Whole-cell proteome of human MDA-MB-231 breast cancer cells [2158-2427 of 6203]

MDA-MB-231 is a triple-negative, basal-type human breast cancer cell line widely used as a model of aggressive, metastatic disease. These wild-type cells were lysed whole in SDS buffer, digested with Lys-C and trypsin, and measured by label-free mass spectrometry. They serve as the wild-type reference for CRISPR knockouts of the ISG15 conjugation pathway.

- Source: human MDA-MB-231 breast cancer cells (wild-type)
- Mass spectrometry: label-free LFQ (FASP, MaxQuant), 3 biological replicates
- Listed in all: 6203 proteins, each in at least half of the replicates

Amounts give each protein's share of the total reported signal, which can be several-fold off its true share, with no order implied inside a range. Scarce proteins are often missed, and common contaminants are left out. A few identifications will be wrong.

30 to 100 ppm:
Acetoacetyl-CoA synthetase (AACS); Alanine--tRNA ligase, mitochondrial (AARS2); Abl interactor 1 (ABI1); 3-ketoacyl-CoA thiolase, peroxisomal (ACAA1); Glycogen debranching enzyme (AGL); A-kinase anchor protein 9 (AKAP9); Ankyrin-3 (ANK3); Ankyrin repeat and KH domain-containing protein 1 (ANKHD1); AP-3 complex subunit sigma-1 (AP3S1); Rho GTPase-activating protein 35 (ARHGAP35); AT-rich interactive domain-containing protein 1A (ARID1A); E3 ubiquitin-protein ligase ARIH1 (ARIH1); Armadillo repeat-containing X-linked protein 3 (ARMCX3); Probable bifunctional dTTP/UTP pyrophosphatase/methyltransferase protein (ASMTL); Outer mitochondrial transmembrane helix translocase (ATAD1); Autophagy-related protein 2 homolog A (ATG2A); Ubiquitin-like modifier-activating enzyme ATG7 (ATG7); Copper transport protein ATOX1 (ATOX1); ATP synthase peripheral stalk subunit F6, mitochondrial (ATP5PF); BAR/IMD domain-containing adapter protein 2 (BAIAP2).
Breast cancer anti-estrogen resistance protein 3 (BCAR3); Dual E2 ubiquitin-conjugating enzyme/E3 ubiquitin-protein ligase BIRC6 (BIRC6); Bleomycin hydrolase (BLMH); Bromodomain-containing protein 4 (BRD4); Bystin (BYSL); Complement C3 (C3); Calcium/calmodulin-dependent protein kinase type II subunit delta (CAMK2D); Caspase-8 (CASP8); Coiled-coil domain-containing protein 6 (CCDC6); Coiled-coil domain-containing protein 71L (CCDC71L); Coiled-coil domain-containing protein 86 (CCDC86); CD99 antigen (CD99); Cell division cycle protein 16 homolog (CDC16); CCAAT/enhancer-binding protein zeta (CEBPZ); Calcium homeostasis endoplasmic reticulum protein (CHERP); Calcineurin B homologous protein 1 (CHP1); Probable cytosolic iron-sulfur protein assembly protein CIAO1 (CIAO1); Anamorsin (CIAPIN1); CLIP-associating protein 2 (CLASP2); ATP-dependent clpX-like chaperone, mitochondrial (CLPX).
N-acylneuraminate cytidylyltransferase (CMAS); Collagen alpha-1(VI) chain (COL6A1); COP9 signalosome complex subunit 5 (COPS5); COP9 signalosome complex subunit 7a (COPS7A); Cytochrome c oxidase subunit 6A1, mitochondrial (COX6A1); Carnitine O-acetyltransferase (CRAT); Catenin beta-1 (CTNNB1); Deoxycytidine kinase (DCK); Dynactin subunit 3 (DCTN3); Probable ATP-dependent RNA helicase DDX47 (DDX47); ATP-dependent RNA helicase DDX50 (DDX50); Probable ATP-dependent RNA helicase DDX56 (DDX56); Dehydrogenase/reductase SDR family member 7 (DHRS7); Dehydrogenase/reductase SDR family member 7B (DHRS7B); Disks large-associated protein 5 (DLGAP5); DnaJ homolog subfamily C member 10 (DNAJC10); DnaJ homolog subfamily C member 3 (DNAJC3); Dolichol-phosphate mannosyltransferase subunit 3 (DPM3); D-aminoacyl-tRNA deacylase 1 (DTD1); Eukaryotic translation initiation factor 4 gamma 3 (EIF4G3).
Elongator complex protein 3 (ELP3); Alpha-endosulfine (ENSA); Transcription and mRNA export factor ENY2 (ENY2); Ectopic P granules protein 5 homolog (EPG5); Epsin-1 (EPN1); DNA excision repair protein ERCC-6-like (ERCC6L); Endoplasmic reticulum-Golgi intermediate compartment protein 1 (ERGIC1); Exocyst complex component 2 (EXOC2); Exocyst complex component 3 (EXOC3); Exocyst complex component 5 (EXOC5); Exosome complex component RRP41 (EXOSC4); FAS-associated factor 1 (FAF1); RNA 2'-O-methyltransferase FBLL1 (FBLL1); F-box/LRR-repeat protein 18 (FBXL18); Mitochondrial fission 1 protein (FIS1); Fibronectin type III domain-containing protein 3B (FNDC3B); Fascin (FSCN1); Transcriptional repressor p66-alpha (GATAD2A); Glutamate--cysteine ligase catalytic subunit (GCLC); GDP-mannose 4,6 dehydratase (GMDS).
Mannose-1-phosphate guanylyltransferase regulatory subunit alpha (GMPPA); Guanine nucleotide-binding protein G(I)/G(S)/G(O) subunit gamma-10 (GNG10/DNAJC25); Golgi membrane protein 1 (GOLM1); Gasdermin-E (GSDME); Histone H1.10 (H1-10); Histone H2A type 2-B (H2AC21); Hepatoma-derived growth factor-related protein 2 (HDGFL2); 3-hydroxyisobutyryl-CoA hydrolase, mitochondrial (HIBCH); HLA class II histocompatibility antigen, DP beta 1 chain (HLA-DPB1); Porphobilinogen deaminase (HMBS); Heterogeneous nuclear ribonucleoprotein L-like (HNRNPLL); Huntingtin (HTT); Immunoglobulin-binding protein 1 (IGBP1); Insulin-like growth factor 2 mRNA-binding protein 3 (IGF2BP3); 2-hydroxyacyl-CoA lyase 2 (ILVBL); Interferon regulatory factor 3 (IRF3); IST1 homolog (IST1); Integrin alpha-5 (ITGA5); Integrin beta-5 (ITGB5); Isovaleryl-CoA dehydrogenase, mitochondrial (IVD).
Lysine-specific histone demethylase 1A (KDM1A); Kinesin-like protein KIF2A (KIF2A); Kinesin-like protein KIFC1 (KIFC1); Protein KRI1 homolog (KRI1); Leucine--tRNA ligase, mitochondrial (LARS2); Ribosomal biogenesis protein LAS1L (LAS1L); Lipase maturation factor 2 (LMF2); Leucine-rich repeat flightless-interacting protein 2 (LRRFIP2); U6 snRNA-associated Sm-like protein LSm3 (LSM3); U6 snRNA-associated Sm-like protein LSm7 (LSM7); Leucine zipper transcription factor-like protein 1 (LZTFL1); RRM domain-containing protein (M0QYT0); Cation-dependent mannose-6-phosphate receptor (M6PR); Lysosomal alpha-mannosidase (MAN2B1); Serine/threonine-protein kinase MARK2 (MARK2); Methyl-CpG-binding domain protein 3 (MBD3); Calcium uniporter protein, mitochondrial (MCU); Mediator of DNA damage checkpoint protein 1 (MDC1); NAD-dependent malic enzyme, mitochondrial (ME2); 7SK snRNA methylphosphate capping enzyme (MEPCE).
LRP chaperone MESD (MESD); Methionine aminopeptidase 1 (METAP1); [F-actin]-monooxygenase MICAL2 (MICAL2); MOB kinase activator 3A (MOB3A); Helicase MOV-10 (MOV10); Maestro heat-like repeat-containing protein family member 1 (MROH1); Large ribosomal subunit protein bL17m (MRPL17); Large ribosomal subunit protein uL4m (MRPL4); Large ribosomal subunit protein mL49 (MRPL49); Small ribosomal subunit protein uS5m (MRPS5); Serine/threonine-protein kinase mTOR (MTOR); E3 ubiquitin-protein ligase MYCBP2 (MYCBP2); Myeloid differentiation primary response protein MyD88 (MYD88); Kinetochore protein NDC80 homolog (NDC80); NADH dehydrogenase [ubiquinone] 1 alpha subcomplex subunit 13 (NDUFA13); NADH dehydrogenase [ubiquinone] 1 beta subcomplex subunit 9 (NDUFB9); Serine/threonine-protein kinase Nek9 (NEK9); Negative elongation factor B (NELFB); Nuclear factor NF-kappa-B p105 subunit (NFKB1); Cysteine desulfurase (NFS1).
NIF3-like protein 1 (NIF3L1); Protein NipSnap homolog 3A (NIPSNAP3A); Nucleoside diphosphate kinase homolog 7 (NME7); Nucleolar protein 11 (NOL11); U3 small nucleolar RNA-associated protein NOL7 (NOL7); Nucleolar protein 14 (NOP14); Ribosome biogenesis protein NOP53 (NOP53); Neurogenic locus notch homolog protein 2 (NOTCH2); Ribosyldihydronicotinamide dehydrogenase [quinone] (NQO2); Glucocorticoid receptor (NR3C1); Cytosolic 5'-nucleotidase 3A (NT5C3A); 5'-nucleotidase domain-containing protein 1 (NT5DC1); 5'-nucleotidase domain-containing protein 3 (NT5DC3); Kinetochore protein Nuf2 (NUF2); Nucleoporin p58/p45 (NUP58); Nuclear RNA export factor 1 (NXF1); Origin recognition complex subunit 3 (ORC3); Deubiquitinase OTUD6B (OTUD6B); Polyadenylate-binding protein 2 (PABPN1/BCL2L2); Pericentriolar material 1 protein (PCM1).
Choline-phosphate cytidylyltransferase A (PCYT1A); Pyruvate dehydrogenase protein X component, mitochondrial (PDHX); Pyridoxal-dependent decarboxylase domain-containing protein 1 (PDXDC1); PH-interacting protein (PHIP); Serine/threonine-protein kinase N1 (PKN1); Putative phospholipase B-like 2 (PLBD2); Protein O-glucosyltransferase 3 (POGLUT3); DNA polymerase delta subunit 2 (POLD2); DNA-directed RNA polymerase II subunit RPB1 (POLR2A); DNA-directed RNA polymerase III subunit RPC4 (POLR3D); Suppressor of SWI4 1 homolog (PPAN); Liprin-alpha-1 (PPFIA1); Protein phosphatase 1A (PPM1A); Protein phosphatase 1 regulatory subunit 14B (PPP1R14B); Serine/threonine-protein phosphatase 4 regulatory subunit 3A (PPP4R3A); Phosphoribosyl pyrophosphate synthase-associated protein 2 (PRPSAP2); Proteasome assembly chaperone 2 (PSMG2); N-acetyltaurine hydrolase (PTER); Receptor-type tyrosine-protein phosphatase F (PTPRF); Putative peptidyl-tRNA hydrolase PTRHD1 (PTRHD1).
Pituitary tumor-transforming gene 1 protein-interacting protein (PTTG1IP); Transcriptional regulator protein Pur-beta (PURB); Periodic tryptophan protein 1 homolog (PWP1); Periodic tryptophan protein 2 homolog (PWP2); Queuosine 5'-phosphate N-glycosylase/hydrolase (QNG1); Glutaminyl-peptide cyclotransferase-like protein (QPCTL); Ras-related protein Rab-32 (RAB32); Ras-related protein Rab-34 (RAB34); Ras-related protein Rab-35 (RAB35); Ras-related protein Rab-4A (RAB4A); Splicing factor 45 (RBM17); Protein RCC2 (RCC2); ATP-dependent DNA helicase Q1 (RECQL); All-trans-retinol 13,14-reductase (RETSAT); Replication factor C subunit 5 (RFC5); Receptor-interacting serine/threonine-protein kinase 1 (RIPK1); Regulator of microtubule dynamics protein 1 (RMDN1); RNA polymerase II-associated protein 3 (RPAP3); X-linked retinitis pigmentosa GTPase regulator-interacting protein 1 (RPGRIP1); Large ribosomal subunit protein eL37 (RPL37).
Ras-related GTP-binding protein C (RRAGC); Ras-related protein R-Ras2 (RRAS2); RNA 3'-terminal phosphate cyclase (RTCA); Serum amyloid A-2 protein (SAA2); Histone deacetylase complex subunit SAP18 (SAP18); Stromal cell-derived factor 2 (SDF2); Protein transport protein Sec24D (SEC24D); Protein sel-1 homolog 1 (SEL1L); Splicing factor 3B subunit 4 (SF3B4); Splicing factor 3B subunit 6 (SF3B6); Sphingosine-1-phosphate lyase 1 (SGPL1); Paired amphipathic helix protein Sin3a (SIN3A); Long-chain fatty acid transport protein 4 (SLC27A4); Choline transporter-like protein 2 (SLC44A2); E3 ubiquitin-protein ligase SMURF2 (SMURF2); Sorting nexin-8 (SNX8); Signal peptidase complex subunit 2 (SPCS2); Signal peptidase complex subunit 3 (SPCS3); Serine palmitoyltransferase 1 (SPTLC1); SLIT-ROBO Rho GTPase-activating protein 2 (SRGAP2).
Signal recognition particle 19 kDa protein (SRP19); STAM-binding protein (STAMBP); Serine/threonine-protein kinase 38 (STK38); Serine/threonine-protein kinase 4 (STK4); Spermatid perinuclear RNA-binding protein (STRBP); Threonine--tRNA ligase, mitochondrial (TARS2); Tax1-binding protein 3 (TAX1BP3); F-box-like/WD repeat-containing protein TBL1XR1 (TBL1XR1); THO complex subunit 3 (THOC3); THO complex subunit 6 (THOC6); Mitochondrial import inner membrane translocase subunit Tim8 A (TIMM8A); Mitochondrial import inner membrane translocase subunit Tim9 (TIMM9); Tight junction protein 1 (TJP1); Transmembrane protein 106B (TMEM106B); Porimin (TMEM123); Transportin-2 (TNPO2); Mitochondrial import receptor subunit TOM22 homolog (TOMM22); Mitochondrial import receptor subunit TOM5 homolog (TOMM5); Mitochondrial import receptor subunit TOM7 homolog (TOMM7); Torsin-1B (TOR1B).
Transformation/transcription domain-associated protein (TRRAP); Tetraspanin-14 (TSPAN14); Translocator protein (TSPO); Tetratricopeptide repeat protein 4 (TTC4); Tubulin alpha-4A chain (TUBA4A); Gamma-tubulin complex component 2 (TUBGCP2); Ubiquitin-like modifier-activating enzyme 5 (UBA5); Ubiquitin-conjugating enzyme E2 S (UBE2S); Ubiquitin conjugation factor E4 A (UBE4A); E3 ubiquitin-protein ligase UBR5 (UBR5); Nucleolar transcription factor 1 (UBTF); UBX domain-containing protein 4 (UBXN4); Ubiquitin carboxyl-terminal hydrolase isozyme L5 (UCHL5); Ubiquinol-cytochrome c reductase complex assembly factor 1 (UQCC1); Ubiquitin carboxyl-terminal hydrolase 15 (USP15); Vacuole membrane protein 1 (VMP1); Vacuolar protein sorting-associated protein 28 homolog (VPS28); Vacuolar protein sorting-associated protein 4B (VPS4B); Syndetin (VPS50); Vacuolar protein sorting-associated protein 52 homolog (VPS52).
Actin nucleation-promoting factor WASL (WASL); WD repeat and HMG-box DNA-binding protein 1 (WDHD1); WD repeat-containing protein 18 (WDR18); WD repeat-containing protein 3 (WDR3); WD repeat-containing protein 46 (WDR46); WD repeat-containing protein 55 (WDR55); tRNA (34-2'-O)-methyltransferase regulator WDR6 (WDR6); ATPase WRNIP1 (WRNIP1); Tyrosine--tRNA ligase, mitochondrial (YARS2); Cytoplasmic 60S subunit biogenesis factor ZNF622 (ZNF622).